== P23-1 Co-chaperone protein p23-1, Arabidopsis thaliana [Q8L7U4] ==

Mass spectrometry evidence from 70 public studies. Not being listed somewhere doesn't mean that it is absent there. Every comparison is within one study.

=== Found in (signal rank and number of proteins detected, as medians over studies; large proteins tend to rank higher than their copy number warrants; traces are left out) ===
  cultured cells — rank 30 of 3500 (3 studies, 8 to 230)
  mature pollen — rank 85 of 3700 (1 study)
  cell suspension culture — rank 130 of 4800 (1 study)
  dry seed — rank 160 of 2800 (1 study)
  whole plant — rank 380 of 4600 (5 studies, 220 to 970)
  root — rank 470 of 5700 (6 studies, 250 to 2200)
  seed — rank 250 of 1400 (3 studies, 140 to 520)
  seedling — rank 460 of 3800 (21 studies, middle half 320 to 610)
  rosette — rank 440 of 3100 (4 studies, 350 to 1200)
  shoot — rank 530 of 4400 (5 studies, 420 to 2200)
  embryo — rank 350 of 1900 (1 study)
  seedling (Arabidopsis thaliana with Actinacidiphila bryophytorum) — rank 530 of 2400 (1 study)
  seedling (Arabidopsis thaliana with Actinacidiphila cocklensis) — rank 530 of 2400 (1 study)
  leaf — rank 580 of 2300 (14 studies, middle half 400 to 730)
  leaf epidermis — rank 930 of 3700 (1 study)
  leaf epidermis (Arabidopsis thaliana with Fusarium graminearum) — rank 1100 of 3600 (1 study)

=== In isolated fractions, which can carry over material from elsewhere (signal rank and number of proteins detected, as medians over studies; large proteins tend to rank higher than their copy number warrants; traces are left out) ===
  cell suspension culture, soluble fraction — rank 49 of 6000 (1 study)
  seedling, heat-stable proteome — rank 38 of 650 (1 study)
  germinating seed, heat-stable proteome — rank 40 of 490 (1 study)
  chloroplasts — rank 210 of 3700 (1 study)
  seed, monosomes — rank 340 of 6300 (1 study)
  seed, polysomes — rank 410 of 5300 (1 study)
  hypocotyl, membranes — rank 180 of 910 (1 study)
  hypocotyl, cytosol — rank 340 of 2900 (1 study)
  leaf, thylakoid membranes — rank 320 of 2000 (1 study)
  leaf, membranes — rank 470 of 2600 (1 study)
  cultured cells, clathrin-coated vesicles — rank 860 of 3400 (1 study)

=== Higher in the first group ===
  pNHP1 line vs wild type — leaves of 28-day-old Arabidopsis thaliana plants — 2.1x (n=3)
  pNHP2 line vs wild type — leaves of 28-day-old Arabidopsis thaliana plants — 2x (n=3)
  Cvi-0 vs Col-0, imbibed seeds, polysomal fraction — seeds of Arabidopsis thaliana accession Cvi-0 vs seeds of Arabidopsis thaliana accession Col-0 — 2.2x (n=3)

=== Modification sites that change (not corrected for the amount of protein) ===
  K29 ubiquitination (K-ε-GG) (Q8L7U4): dexamethasone (10 µM, 6 h, VND7 induction) vs mock, in VND7-VP16-GR line — 10-day-old Arabidopsis thaliana seedlings — 1.7x lower (n=4)